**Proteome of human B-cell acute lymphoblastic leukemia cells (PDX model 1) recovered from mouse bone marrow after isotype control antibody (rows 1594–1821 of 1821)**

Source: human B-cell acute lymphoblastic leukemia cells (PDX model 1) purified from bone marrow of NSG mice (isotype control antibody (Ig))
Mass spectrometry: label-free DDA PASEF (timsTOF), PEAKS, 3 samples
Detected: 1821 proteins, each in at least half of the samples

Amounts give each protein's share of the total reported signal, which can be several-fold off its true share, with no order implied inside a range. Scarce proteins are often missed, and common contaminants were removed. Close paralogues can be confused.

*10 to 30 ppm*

| Gene name | Accession | Name |
| --- | --- | --- |
| ABHD12 | Q8N2K0 | Lysophosphatidylserine lipase ABHD12 |
| ACAA1 | P09110 | 3-ketoacyl-CoA thiolase, peroxisomal |
| ACAD8 | Q9UKU7 | Isobutyryl-CoA dehydrogenase, mitochondrial |
| ACTBL2 | Q562R1 | Beta-actin-like protein 2 |
| ACYP1 | P07311 | Acylphosphatase-1 |
| ADA | P00813 | Adenosine deaminase |
| AGMAT | Q9BSE5 | Guanidino acid hydrolase, mitochondrial |
| AHNAK | Q09666 | Neuroblast differentiation-associated protein AHNAK |
| ARF4 | P18085 | ADP-ribosylation factor 4 |
| ARFGEF2 | Q9Y6D5 | Brefeldin A-inhibited guanine nucleotide-exchange protein 2 |
| ARHGEF6 | Q15052 | Rho guanine nucleotide exchange factor 6 |
| ARPC5 | O15511 | Actin-related protein 2/3 complex subunit 5 |
| ASMTL | O95671 | Probable bifunctional dTTP/UTP pyrophosphatase/methyltransferase protein |
| ASPSCR1 | Q9BZE9 | Tether containing UBX domain for GLUT4 |
| B4GALT1 | P15291 | Beta-1,4-galactosyltransferase 1 |
| BCL2L1 | Q07817 | Bcl-2-like protein 1 |
| BRAT1 | Q6PJG6 | Integrator complex assembly factor BRAT1 |
| CARD11 | Q9BXL7 | Caspase recruitment domain-containing protein 11 |
| CD70 | P32970 | CD70 antigen |
| CDC73 | Q6P1J9 | Parafibromin |
| CIP2A | Q8TCG1 | Protein CIP2A |
| CLTB | P09497 | Clathrin light chain B |
| CPOX | P36551 | Oxygen-dependent coproporphyrinogen-III oxidase, mitochondrial |
| CRK | P46108 | Adapter molecule crk |
| CSTF2T | Q9H0L4 | Cleavage stimulation factor subunit 2 tau variant |
| CUL4B | Q13620 | Cullin-4B |
| CUL5 | Q93034 | Cullin-5 |
| DDX19B | Q9UMR2 | ATP-dependent RNA helicase DDX19B |
| DDX46 | Q7L014 | Probable ATP-dependent RNA helicase DDX46 |
| DDX50 | Q9BQ39 | ATP-dependent RNA helicase DDX50 |
| DDX56 | Q9NY93 | Probable ATP-dependent RNA helicase DDX56 |
| DHX16 | O60231 | Pre-mRNA-splicing factor ATP-dependent RNA helicase DHX16 |
| DNTTIP2 | Q5QJE6 | Deoxynucleotidyltransferase terminal-interacting protein 2 |
| DRAP1 | Q14919 | Dr1-associated corepressor |
| ECPAS | Q5VYK3 | Proteasome adapter and scaffold protein ECM29 |
| EIF2D | P41214 | Eukaryotic translation initiation factor 2D |
| EIF4EBP2 | Q13542 | Eukaryotic translation initiation factor 4E-binding protein 2 |
| ELF2 | Q15723 | ETS-related transcription factor Elf-2 |
| EPS15 | P42566 | Epidermal growth factor receptor substrate 15 |
| EPS15L1 | Q9UBC2 | Epidermal growth factor receptor substrate 15-like 1 |
| ETFDH | Q16134 | Electron transfer flavoprotein-ubiquinone oxidoreductase, mitochondrial |
| EVL | Q9UI08 | Ena/VASP-like protein |
| FECH | P22830 | Ferrochelatase, mitochondrial |
| FNBP4 | Q8N3X1 | Formin-binding protein 4 |
| FOXK2 | Q01167 | Forkhead box protein K2 |
| GABARAP | O95166 | Gamma-aminobutyric acid receptor-associated protein |
| GHITM | Q9H3K2 | Growth hormone-inducible transmembrane protein |
| GPATCH4 | Q5T3I0 | G patch domain-containing protein 4 |
| GPX4 | P36969 | Phospholipid hydroperoxide glutathione peroxidase GPX4 |
| HAUS6 | Q7Z4H7 | HAUS augmin-like complex subunit 6 |
| HCK | P08631 | Tyrosine-protein kinase HCK |
| HIBCH | Q6NVY1 | 3-hydroxyisobutyryl-CoA hydrolase, mitochondrial |
| HLA-A | P04439 | HLA class I histocompatibility antigen, A alpha chain |
| HSD17B8 | Q92506 | (3R)-3-hydroxyacyl-CoA dehydrogenase |
| HSPB1 | P04792 | Heat shock protein beta-1 |
| IAH1 | Q2TAA2 | Isoamyl acetate-hydrolyzing esterase 1 homolog |
| INTS13 | Q9NVM9 | Integrator complex subunit 13 |
| IRGQ | Q8WZA9 | Immunity-related GTPase family Q protein |
| KAT7 | O95251 | Histone acetyltransferase KAT7 |
| KAT8 | Q9H7Z6 | Histone acetyltransferase KAT8 |
| KDM4B | O94953 | Lysine-specific demethylase 4B |
| KEAP1 | Q14145 | Kelch-like ECH-associated protein 1 |
| L2HGDH | Q9H9P8 | L-2-hydroxyglutarate dehydrogenase, mitochondrial |
| LAMP2 | P13473 | Lysosome-associated membrane glycoprotein 2 |
| LARS2 | Q15031 | Leucine--tRNA ligase, mitochondrial |
| MAVS | Q7Z434 | Mitochondrial antiviral-signaling protein |
| MCMBP | Q9BTE3 | Mini-chromosome maintenance complex-binding protein |
| MDC1 | Q14676 | Mediator of DNA damage checkpoint protein 1 |
| MLH1 | P40692 | DNA mismatch repair protein Mlh1 |
| MRPL53 | Q96EL3 | Large ribosomal subunit protein mL53 |
| MRPS11 | P82912 | Small ribosomal subunit protein uS11m |
| MRPS34 | P82930 | Small ribosomal subunit protein mS34 |
| MRPS6 | P82932 | Small ribosomal subunit protein bS6m |
| NAPG | Q99747 | Gamma-soluble NSF attachment protein |
| NDUFAF4 | Q9P032 | NADH dehydrogenase [ubiquinone] 1 alpha subcomplex assembly factor 4 |
| NDUFB8 | O95169 | NADH dehydrogenase [ubiquinone] 1 beta subcomplex subunit 8, mitochondrial |
| NDUFS5 | O43920 | NADH dehydrogenase [ubiquinone] iron-sulfur protein 5 |
| NGLY1 | Q96IV0 | Peptide-N(4)-(N-acetyl-beta-glucosaminyl)asparagine amidase |
| NLE1 | Q9NVX2 | Notchless protein homolog 1 |
| NSDHL | Q15738 | Sterol-4-alpha-carboxylate 3-dehydrogenase, decarboxylating |
| NSMCE1 | Q8WV22 | Non-structural maintenance of chromosomes element 1 homolog |
| NUDCD3 | Q8IVD9 | NudC domain-containing protein 3 |
| NUP133 | Q8WUM0 | Nuclear pore complex protein Nup133 |
| NXT1 | Q9UKK6 | NTF2-related export protein 1 |
| ORC3 | Q9UBD5 | Origin recognition complex subunit 3 |
| OS9 | Q13438 | Protein OS-9 |
| OSTF1 | Q92882 | Osteoclast-stimulating factor 1 |
| PAM16 | Q9Y3D7 | Mitochondrial import inner membrane translocase subunit TIM16 |
| PDPR | Q8NCN5 | Pyruvate dehydrogenase phosphatase regulatory subunit, mitochondrial |
| PEX19 | P40855 | Peroxisomal biogenesis factor 19 |
| PHAX | Q9H814 | Phosphorylated adapter RNA export protein |
| PLEC | Q15149 | Plectin |
| PMF1 | Q6P1K2 | Polyamine-modulated factor 1 |
| PPP1R7 | Q15435 | Protein phosphatase 1 regulatory subunit 7 |
| PRKAA1 | Q13131 | 5'-AMP-activated protein kinase catalytic subunit alpha-1 |
| PRKACA | P17612 | cAMP-dependent protein kinase catalytic subunit alpha |
| PRRC2A | P48634 | Protein PRRC2A |
| PSAP | P07602 | Prosaposin |
| PSME4 | Q14997 | Proteasome activator complex subunit 4 |
| PTDSS1 | P48651 | Phosphatidylserine synthase 1 |
| PTRH2 | Q9Y3E5 | Peptidyl-tRNA hydrolase 2, mitochondrial |
| RAB8B | Q92930 | Ras-related protein Rab-8B |
| RABGAP1 | Q9Y3P9 | Rab GTPase-activating protein 1 |
| RAD18 | Q9NS91 | E3 ubiquitin-protein ligase RAD18 |
| RBBP5 | Q15291 | Retinoblastoma-binding protein 5 |
| RNGTT | O60942 | mRNA-capping enzyme |
| ROR1 | Q01973 | Inactive tyrosine-protein kinase transmembrane receptor ROR1 |
| RPL36A | P83881 | Large ribosomal subunit protein eL42 |
| RPS6KA1 | Q15418 | Ribosomal protein S6 kinase alpha-1 |
| RRP1 | P56182 | Ribosomal RNA processing protein 1 homolog A |
| SAP30BP | Q9UHR5 | SAP30-binding protein |
| SENP3 | Q9H4L4 | Sentrin-specific protease 3 |
| SKIC2 | Q15477 | Superkiller complex protein 2 |
| SLC4A1AP | Q9BWU0 | Kanadaptin |
| STAT1 | P42224 | Signal transducer and activator of transcription 1-alpha/beta |
| SUCLA2 | Q9P2R7 | Succinate--CoA ligase [ADP-forming] subunit beta, mitochondrial |
| TAP2 | Q03519 | Antigen peptide transporter 2 |
| TBL3 | Q12788 | Transducin beta-like protein 3 |
| TCF4 | P15884 | Transcription factor 4 |
| THUMPD3 | Q9BV44 | tRNA (guanine(6)-N(2))-methyltransferase THUMP3 |
| TPM2 | P07951 | Tropomyosin beta chain |
| TRAM1 | Q15629 | Translocating chain-associated membrane protein 1 |
| TUBB2A | Q13885 | Tubulin beta-2A chain |
| TUBGCP2 | Q9BSJ2 | Gamma-tubulin complex component 2 |
| TXNDC9 | O14530 | Thioredoxin domain-containing protein 9 |
| UBA52 | P62987 | Ubiquitin-ribosomal protein eL40 fusion protein |
| UBQLN4 | Q9NRR5 | Ubiquilin-4 |
| UBXN4 | Q92575 | UBX domain-containing protein 4 |
| USP4 | Q13107 | Ubiquitin carboxyl-terminal hydrolase 4 |
| USP48 | Q86UV5 | Ubiquitin carboxyl-terminal hydrolase 48 |
| UTP14A | Q9BVJ6 | U3 small nucleolar RNA-associated protein 14 homolog A |
| WRNIP1 | Q96S55 | ATPase WRNIP1 |
| ZC3H18 | Q86VM9 | Zinc finger CCCH domain-containing protein 18 |
| ZNF883 | P0CG24 | Zinc finger protein 883 |

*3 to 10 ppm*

| Gene | Accession | Name |
| --- | --- | --- |
| ABCB10 | Q9NRK6 | ATP-binding cassette sub-family B member 10, mitochondrial |
| ABCB7 | O75027 | Iron-sulfur clusters transporter ABCB7, mitochondrial |
| ABCB8 | Q9NUT2 | Mitochondrial potassium channel ATP-binding subunit |
| ABT1 | Q9ULW3 | Activator of basal transcription 1 |
| ALG1 | Q9BT22 | Chitobiosyldiphosphodolichol beta-mannosyltransferase |
| ARCN1 | P48444 | Coatomer subunit delta |
| ARHGAP15 | Q53QZ3 | Rho GTPase-activating protein 15 |
| ARL2 | P36404 | ADP-ribosylation factor-like protein 2 |
| ARL6IP5 | O75915 | PRA1 family protein 3 |
| ASAH1 | Q13510 | Acid ceramidase |
| ATAD3C | Q5T2N8 | ATPase family AAA domain-containing protein 3C |
| ATP6V1C1 | P21283 | V-type proton ATPase subunit C 1 |
| ATP6V1E2 | Q96A05 | V-type proton ATPase subunit E 2 |
| BIN1 | O00499 | Myc box-dependent-interacting protein 1 |
| BIRC6 | Q9NR09 | Dual E2 ubiquitin-conjugating enzyme/E3 ubiquitin-protein ligase BIRC6 |
| BOD1L1 | Q8NFC6 | Biorientation of chromosomes in cell division protein 1-like 1 |
| BPTF | Q12830 | Nucleosome-remodeling factor subunit BPTF |
| C19orf25 | Q9UFG5 | UPF0449 protein C19orf25 |
| CARMIL2 | Q6F5E8 | Capping protein, Arp2/3 and myosin-I linker protein 2 |
| CAST | P20810 | Calpastatin |
| CAVIN1 | Q6NZI2 | Caveolae-associated protein 1 |
| CHCHD5 | Q9BSY4 | Coiled-coil-helix-coiled-coil-helix domain-containing protein 5 |
| CHMP2B | Q9UQN3 | Charged multivesicular body protein 2b |
| CLASP2 | O75122 | CLIP-associating protein 2 |
| CLTCL1 | P53675 | Clathrin heavy chain 2 |
| CMAS | Q8NFW8 | N-acylneuraminate cytidylyltransferase |
| COQ7 | Q99807 | NADPH-dependent 3-demethoxyubiquinone 3-hydroxylase, mitochondrial |
| COQ8A | Q8NI60 | Atypical kinase COQ8A, mitochondrial |
| CPT2 | P23786 | Carnitine O-palmitoyltransferase 2, mitochondrial |
| DBT | P11182 | Lipoamide acyltransferase component of branched-chain alpha-keto acid dehydrogenase complex, mitochondrial |
| DHX37 | Q8IY37 | Probable ATP-dependent RNA helicase DHX37 |
| EIF1AY | O14602 | Eukaryotic translation initiation factor 1A, Y-chromosomal |
| ELP2 | Q6IA86 | Elongator complex protein 2 |
| EMC3 | Q9P0I2 | ER membrane protein complex subunit 3 |
| EMC7 | Q9NPA0 | Endoplasmic reticulum membrane protein complex subunit 7 |
| ERAL1 | O75616 | GTPase Era, mitochondrial |
| FASTKD5 | Q7L8L6 | FAST kinase domain-containing protein 5, mitochondrial |
| FLOT1 | O75955 | Flotillin-1 |
| GGA1 | Q9UJY5 | ADP-ribosylation factor-binding protein GGA1 |
| GNB1L | Q9BYB4 | Guanine nucleotide-binding protein subunit beta-like protein 1 |
| GPD1L | Q8N335 | Glycerol-3-phosphate dehydrogenase 1-like protein |
| HLA-C | P10321 | HLA class I histocompatibility antigen, C alpha chain |
| HSP90AA4P | Q58FG1 | Putative heat shock protein HSP 90-alpha A4 |
| ITGB1 | P05556 | Integrin beta-1 |
| KLHL14 | Q9P2G3 | Kelch-like protein 14 |
| KNTC1 | P50748 | Kinetochore-associated protein 1 |
| KPNA5 | O15131 | Importin subunit alpha-6 |
| LIG4 | P49917 | DNA ligase 4 |
| MACROH2A1 | O75367 | Core histone macro-H2A.1 |
| MAGOHB | Q96A72 | Protein mago nashi homolog 2 |
| MBNL2 | Q5VZF2 | Muscleblind-like protein 2 |
| MPP1 | Q00013 | 55 kDa erythrocyte membrane protein |
| MRPL1 | Q9BYD6 | Large ribosomal subunit protein uL1m |
| MRPS30 | Q9NP92 | Large ribosomal subunit protein mL65 |
| MRPS5 | P82675 | Small ribosomal subunit protein uS5m |
| MTA3 | Q9BTC8 | Metastasis-associated protein MTA3 |
| MTR | Q99707 | Methionine synthase |
| MYL2 | P10916 | Myosin regulatory light chain 2, ventricular/cardiac muscle isoform |
| NCK1 | P16333 | SH2/SH3 adapter protein NCK1 |
| NDUFB1 | O75438 | NADH dehydrogenase [ubiquinone] 1 beta subcomplex subunit 1 |
| NOP14 | P78316 | Nucleolar protein 14 |
| NRAS | P01111 | GTPase NRas |
| NT5C3A | Q9H0P0 | Cytosolic 5'-nucleotidase 3A |
| NUDT9 | Q9BW91 | ADP-ribose pyrophosphatase, mitochondrial |
| PAIP1 | Q9H074 | Polyadenylate-binding protein-interacting protein 1 |
| PDCD11 | Q14690 | Protein RRP5 homolog |
| PGRMC1 | O00264 | Membrane-associated progesterone receptor component 1 |
| PPFIBP2 | Q8ND30 | Liprin-beta-2 |
| RBM4B | Q9BQ04 | RNA-binding protein 4B |
| RHEB | Q15382 | GTP-binding protein Rheb |
| RMDN1 | Q96DB5 | Regulator of microtubule dynamics protein 1 |
| RPL36AL | Q969Q0 | Ribosomal protein eL42-like |
| S100A9 | P06702 | Protein S100-A9 |
| SIPA1 | Q96FS4 | Signal-induced proliferation-associated protein 1 |
| SLC25A19 | Q9HC21 | Mitochondrial thiamine pyrophosphate carrier |
| SNX27 | Q96L92 | Sorting nexin-27 |
| SOAT1 | P35610 | Sterol O-acyltransferase 1 |
| SPTLC2 | O15270 | Serine palmitoyltransferase 2 |
| STAM2 | O75886 | Signal transducing adapter molecule 2 |
| STT3B | Q8TCJ2 | Dolichyl-diphosphooligosaccharide--protein glycosyltransferase subunit STT3B |
| SUGP1 | Q8IWZ8 | SURP and G-patch domain-containing protein 1 |
| SYNGR2 | O43760 | Synaptogyrin-2 |
| TBC1D1 | Q86TI0 | TBC1 domain family member 1 |
| TFG | Q92734 | Protein TFG |
| TFIP11 | Q9UBB9 | Tuftelin-interacting protein 11 |
| TJP2 | Q9UDY2 | Tight junction protein 2 |
| TMED3 | Q9Y3Q3 | Transmembrane emp24 domain-containing protein 3 |
| TMEM214 | Q6NUQ4 | Transmembrane protein 214 |
| TRRAP | Q9Y4A5 | Transformation/transcription domain-associated protein |
| VPS26B | Q4G0F5 | Vacuolar protein sorting-associated protein 26B |
| WASHC4 | Q2M389 | WASH complex subunit 4 |
| WDR55 | Q9H6Y2 | WD repeat-containing protein 55 |
| YARS2 | Q9Y2Z4 | Tyrosine--tRNA ligase, mitochondrial |
| YTHDC2 | Q9H6S0 | 3'-5' RNA helicase YTHDC2 |